## Danio rerio dynamin GTPase (dnm1b)

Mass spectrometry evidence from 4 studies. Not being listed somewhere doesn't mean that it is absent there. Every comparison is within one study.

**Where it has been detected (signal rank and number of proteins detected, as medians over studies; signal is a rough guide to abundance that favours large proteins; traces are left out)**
* telencephalon; #320 of 700 (1 study)
* tectum and habenula; #480 of 720 (1 study)
* eye; #1200 of 2700 (1 study)
* embryo; #2700 of 7700 (1 study)
* larval trunk; #3400 of 5700 (1 study)